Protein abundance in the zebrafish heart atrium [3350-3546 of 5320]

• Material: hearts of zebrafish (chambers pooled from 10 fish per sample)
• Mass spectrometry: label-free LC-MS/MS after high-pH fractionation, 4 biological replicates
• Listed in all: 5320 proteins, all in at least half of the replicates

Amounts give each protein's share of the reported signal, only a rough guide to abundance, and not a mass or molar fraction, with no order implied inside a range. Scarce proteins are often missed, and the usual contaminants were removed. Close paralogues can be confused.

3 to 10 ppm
symbol,accession,name
acbd3,ENSDARP00000062524,acyl-Coenzyme A binding domain containing 3
acox3,ENSDARP00000056744,"acyl-Coenzyme A oxidase 3, pristanoyl"
actn3a,ENSDARP00000005224,actinin alpha 3a
akr1b1,ENSDARP00000018404,"aldo-keto reductase family 1, member B1 (aldose reductase)"
apoob,ENSDARP00000039266,"apolipoprotein O, b"
arl8ba,Q6NZW8,ADP-ribosylation factor-like protein 8B-A
armt1,Q58EM4,Damage-control phosphatase ARMT1
arpc5lb,ENSDARP00000118393,"actin related protein 2/3 complex, subunit 5-like, b"
asah1b,ENSDARP00000040433,N-acylsphingosine amidohydrolase (acid ceramidase) 1b
asmt2,ENSDARP00000081319,
bcl2l1,ENSDARP00000027919,bcl2-like 1
bin1b,ENSDARP00000076200,bridging integrator 1
bin2b,ENSDARP00000015168,bridging integrator 2b
bola1,ENSDARP00000058384,bolA homolog 1 (E. coli)
BRCC3,ENSDARP00000104290,"BRCA1/BRCA2-containing complex, subunit 3"
brox,A3KQV2,BRO1 domain-containing protein BROX
bsg,ENSDARP00000018579,basigin
CABZ01059406.1,ENSDARP00000105693,Uncharacterized protein
casc4,ENSDARP00000101657,cancer susceptibility candidate 4
cav2,ENSDARP00000068216,caveolin 2
cbln10,ENSDARP00000037692,
cd9a,ENSDARP00000116547,CD9 antigen (p24) a
cdh1,ENSDARP00000088490,"cadherin 1, epithelial"
cfhl1,ENSDARP00000062521,complement factor H like 1
chd9,ENSDARP00000014936,chromodomain helicase DNA binding protein 9
chmp1a,ENSDARP00000076077,chromatin modifying protein 1A
chmp2b,Q6NXD2,Charged multivesicular body protein 2b
clasp2,ENSDARP00000039870,cytoplasmic linker associated protein 2
clptm1,ENSDARP00000046647,cleft lip and palate associated transmembrane protein 1
cnbpb,ENSDARP00000095293,"CCHC-type zinc finger, nucleic acid binding protein b"
cops8,Q7ZUZ0,COP9 signalosome complex subunit 8
crtac1a,ENSDARP00000111754,cartilage acidic protein 1a
CTAG2,ENSDARP00000111718,Uncharacterized protein
ctdspl2a,Q08BB5,CTD small phosphatase-like protein 2-A
ctnnbl1,ENSDARP00000026984,"catenin, beta like 1"
CU571260.1,ENSDARP00000105897,Uncharacterized protein
CU638740.1,ENSDARP00000100954,Uncharacterized protein
CU928117.1,ENSDARP00000077400,
dlg1,ENSDARP00000036537,"discs, large (Drosophila) homolog 1"
dnajc3b,ENSDARP00000007090,"protein-kinase, interferon-inducible double stranded RNA dependent inhibitor"
dnase1l4.1,ENSDARP00000006940,
dnm1a,ENSDARP00000124266,dynamin 1a
dpp7,ENSDARP00000028345,dipeptidyl-peptidase 7
dr1,ENSDARP00000126013,down-regulator of transcription 1
dync1i2a,E7F6H7,"Dynein, cytoplasmic 1, intermediate chain 2a"
ecsit,ENSDARP00000124710,ECSIT homolog (Drosophila)
eef2k,ENSDARP00000124692,elongation factor-2 kinase
eif2b4,ENSDARP00000005720,"eukaryotic translation initiation factor 2B, subunit 4 delta"
eif4ebp3l,Q98TT6,Eukaryotic translation initiation factor 4E-binding protein 3-like
endog,ENSDARP00000076258,endonuclease G
engase,ENSDARP00000005952,endo-beta-N-acetylglucosaminidase
enoph1,Q6GMI7,Enolase-phosphatase E1
ENSDARG00000074920,ENSDARP00000100082,
ENSDARG00000079429,ENSDARP00000103908,Uncharacterized protein
ENSDARG00000090204,ENSDARP00000109327,Uncharacterized protein
ENSDARG00000090243,ENSDARP00000112381,"DnaJ (Hsp40) homolog, subfamily C, member 13"
ENSDARP00000114895,ENSDARP00000114895,selenoprotein 15
entpd8,ENSDARP00000008913,ectonucleoside triphosphate diphosphohydrolase 8
epcam,ENSDARP00000059320,epithelial cell adhesion molecule
epd,ENSDARP00000049894,ependymin
ERBB4,ENSDARP00000073932,
ewsr1a,ENSDARP00000024102,Ewing sarcoma breakpoint region 1a
fadd,ENSDARP00000089060,Fas (tnfrsf6)-associated via death domain
fb01d07,ENSDARP00000107168,"signal sequence receptor, gamma"
fip1l1b,ENSDARP00000094123,FIP1 like 1b (S. cerevisiae)
fmnl2a,ENSDARP00000024319,formin-like 2a
gale,ENSDARP00000117350,UDP-galactose-4-epimerase
get4,ENSDARP00000034770,golgi to ER traffic protein 4 homolog (S. cerevisiae)
GK3P,ENSDARP00000124947,glycerol kinase 2
gnsa,ENSDARP00000031210,glucosamine (N-acetyl)-6-sulfatase a
golim4a,ENSDARP00000099794,golgi integral membrane protein 4a
gopc,ENSDARP00000061134,golgi associated PDZ and coiled-coil motif containing
gpx3,ENSDARP00000123697,glutathione peroxidase 3 (plasma)
gsnb,ENSDARP00000047109,gelsolin b
gspt1,ENSDARP00000041710,G1 to S phase transition 1
gsto1,ENSDARP00000032411,glutathione S-transferase omega 1
hcn4,ENSDARP00000122248,hyperpolarization activated cyclic nucleotide-gated potassium channel 4
hpcal1,ENSDARP00000038816,hippocalcin-like 1
hsf1,ENSDARP00000005404,heat shock transcription factor 1
hyi,ENSDARP00000044088,hydroxypyruvate isomerase
ik,ENSDARP00000009186,IK cytokine
INPP1,ENSDARP00000003433,Uncharacterized protein
isoc1,ENSDARP00000110335,isochorismatase domain containing 1
kif1bp,ENSDARP00000083675,kif1-binding protein
lamp2,ENSDARP00000105565,lysosomal membrane glycoprotein 2
lamtor5,ENSDARP00000106008,"late endosomal/lysosomal adaptor, MAPK and MTOR activator 5"
lcn15,ENSDARP00000088527,lipocalin 15
lipt1,ENSDARP00000031386,lipoyltransferase 1
lnpb,ENSDARP00000123589,limb and neural patterns b
LOC557248,ENSDARP00000080377,
lrrc47,ENSDARP00000069614,leucine rich repeat containing 47
luc7l3,ENSDARP00000092027,LUC7-like 3 (S. cerevisiae)
lypla1,ENSDARP00000112058,lysophospholipase I
mad1l1,ENSDARP00000123048,MAD1 mitotic arrest deficient-like 1
magt1,Q7ZV50,Dolichyl-diphosphooligosaccharide--protein glycosyltransferase subunit MAGT1
mief2,ENSDARP00000094402,mitochondrial elongation factor 2
mindy1,A3KQS4,Ubiquitin carboxyl-terminal hydrolase MINDY-1
mkrn2,ENSDARP00000016210,"makorin, ring finger protein, 2"
mms19,ENSDARP00000098600,MMS19 nucleotide excision repair homolog (S. cerevisiae)
mrpl39,ENSDARP00000060943,mitochondrial ribosomal protein L39
msrb3,ENSDARP00000122154,methionine sulfoxide reductase B3
mxa,ENSDARP00000106285,myxovirus (influenza) resistance A
myoz2a,ENSDARP00000049927,myozenin 2a
nasp,ENSDARP00000117697,nuclear autoantigenic sperm protein (histone-binding)
ncam1a,ENSDARP00000017613,neural cell adhesion molecule 1a
nfatc1,ENSDARP00000052520,"nuclear factor of activated T-cells, cytoplasmic, calcineurin-dependent 1"
nfkbiab,ENSDARP00000015303,"nuclear factor of kappa light polypeptide gene enhancer in B-cells inhibitor, alpha b"
nhp2,Q6PBV6,H/ACA ribonucleoprotein complex subunit 2-like protein
nt5c2b,ENSDARP00000112026,"5-nucleotidase, cytosolic IIb"
nubp1,ENSDARP00000129550,"nucleotide binding protein 1 (MinD homolog, E. coli)"
nucb2b,ENSDARP00000052702,nucleobindin 2b
nudt17,ENSDARP00000006375,nudix (nucleoside diphosphate linked moiety X)-type motif 17
nudt2,ENSDARP00000076102,nudix (nucleoside diphosphate linked moiety X)-type motif 2
nup43,ENSDARP00000064438,nucleoporin 43
papss2b,ENSDARP00000073570,3-phosphoadenosine 5-phosphosulfate synthase 2b
PARP9,ENSDARP00000084919,"poly (ADP-ribose) polymerase family, member 9"
patl1,ENSDARP00000091710,protein associated with topoisomerase II homolog 1 (yeast)
pcnp,ENSDARP00000113543,PEST proteolytic signal containing nuclear protein
pcyox1,ENSDARP00000029873,prenylcysteine oxidase 1
pfkfb4a,ENSDARP00000072349,"6-phosphofructo-2-kinase/fructose-2,6-biphosphatase 4"
pgls,ENSDARP00000113038,6-phosphogluconolactonase
phospho2,ENSDARP00000090597,"phosphatase, orphan 2"
pipox,ENSDARP00000072446,pipecolic acid oxidase
pir,ENSDARP00000118365,pirin
pkz,ENSDARP00000033668,protein kinase containing Z-DNA binding domains
plxnb1a,ENSDARP00000117546,plexin b1a
plxnb1b,ENSDARP00000042247,plexin b1b
pnpla7a,ENSDARP00000027364,patatin-like phospholipase domain containing 7a
poglut1,ENSDARP00000069982,protein O-glucosyltransferase 1
ppp2r5d,ENSDARP00000093469,"protein phosphatase 2, regulatory subunit B, delta"
prpf40a,ENSDARP00000075769,PRP40 pre-mRNA processing factor 40 homolog A (yeast)
prrc2a,ENSDARP00000043775,proline-rich coiled-coil 2A
ptenb,ENSDARP00000073594,phosphatase and tensin homolog B
ptrh2,ENSDARP00000118511,peptidyl-tRNA hydrolase 2
qrsl1,F1QAJ4,"Glutamyl-tRNA(Gln) amidotransferase subunit A, mitochondrial"
rab12,ENSDARP00000110018,"RAB12, member RAS oncogene family"
rab31,ENSDARP00000020204,"RAB31, member RAS oncogene family"
rab41,ENSDARP00000069541,
rad50,ENSDARP00000124284,RAD50 homolog (S. cerevisiae)
ric8b,ENSDARP00000012229,resistance to inhibitors of cholinesterase 8 homolog B
rp2,F1QC45,Protein XRP2
sacm1la,A4VCH0,Phosphatidylinositol-3-phosphatase SAC1-A
scyl1,ENSDARP00000068527,SCY1-like 1 (S. cerevisiae)
sec31a,ENSDARP00000104171,sec31 homolog A (S. cerevisiae)
sf3b4,ENSDARP00000022759,"splicing factor 3b, subunit 4"
si:ch1073-280e3.1,ENSDARP00000015169,
si:ch211-150o23.2,ENSDARP00000122765,
si:ch211-197h24.6,ENSDARP00000118446,
si:ch211-241e1.3,ENSDARP00000119869,
si:ch211-85n16.3,ENSDARP00000126301,
si:ch73-111k22.2,ENSDARP00000064364,chromosome 1 open reading frame 198
si:ch73-44m9.1,ENSDARP00000087973,
si:dkey-234i14.9,ENSDARP00000081172,si:dkey-234i14.9
si:dkey-40c11.2,ENSDARP00000088388,si:dkey-40c11.2
si:dkey-46i9.6,ENSDARP00000111607,Uncharacterized protein
slc20a2,ENSDARP00000124436,"solute carrier family 20 (phosphate transporter), member 2"
smarcd1,ENSDARP00000009407,"SWI/SNF related, matrix associated, actin dependent regulator of chromatin, subfamily d, member 1"
snx4,ENSDARP00000033122,sorting nexin 4
srprb,ENSDARP00000047012,"signal recognition particle receptor, B subunit"
stambpa,ENSDARP00000071164,STAM binding protein a
sympk,ENSDARP00000113544,symplekin
syn1,ENSDARP00000115298,synapsin I
tbl2,ENSDARP00000100903,transducin (beta)-like 2
thoc3,ENSDARP00000073472,THO complex 3
thoc7,Q6DGZ3,THO complex subunit 7 homolog
timm23a,ENSDARP00000096296,translocase of inner mitochondrial membrane 23 homolog (yeast)
tm9sf3,ENSDARP00000041608,transmembrane 9 superfamily member 3
tnni2b.2,ENSDARP00000089772,"troponin I, skeletal, fast 2b, tandem duplicate 2"
tns3.2,ENSDARP00000044367,tensin 3
TP53I3,ENSDARP00000101110,tumor protein p53 inducible protein 3
trim107,ENSDARP00000099771,tripartite motif containing 107
trnau1apb,ENSDARP00000073432,chromosome 6 open reading frame 52
trnt1,F6NXI9,"CCA tRNA nucleotidyltransferase 1, mitochondrial"
trpv4,ENSDARP00000121795,"transient receptor potential cation channel, subfamily V, member 4"
tsg101a,ENSDARP00000039280,tumor susceptibility gene 101a
tubb2,ENSDARP00000021016,
tuft1a,ENSDARP00000081578,tuftelin 1a
ube2r2,ENSDARP00000126174,ubiquitin-conjugating enzyme E2R 2
uggt2,ENSDARP00000108742,UDP-glucose glycoprotein glucosyltransferase 2
ugt2b6,ENSDARP00000076230,"UDP glucuronosyltransferase 2 family, polypeptide B6"
upp1,ENSDARP00000094590,uridine phosphorylase 1
vimp,Q0VFV6,Selenoprotein S
vps28,ENSDARP00000105327,vacuolar protein sorting 28 (yeast)
vps33a,ENSDARP00000112880,vacuolar protein sorting 33A
vwa9,ENSDARP00000060730,von Willebrand factor A domain containing 9
wdfy1,ENSDARP00000006309,WD repeat and FYVE domain containing 1
xiap,ENSDARP00000127668,X-linked inhibitor of apoptosis
ythdf1,ENSDARP00000005746,"YTH domain family, member 1"
zc3h14,Q5TYQ8,Zinc finger CCCH domain-containing protein 14
zfr2,ENSDARP00000107390,zinc finger RNA binding protein 2
zgc:110626,ENSDARP00000045597,
zgc:112992,ENSDARP00000109946,apolipoprotein A-IV
zgc:136564,ENSDARP00000069326,chromosome 9 open reading frame 64
zgc:158803,ENSDARP00000091392,
zgc:194209,ENSDARP00000057518,
zgc:63938,ENSDARP00000051182,"diablo, IAP-binding mitochondrial protein a"
zgc:66433,ENSDARP00000096976,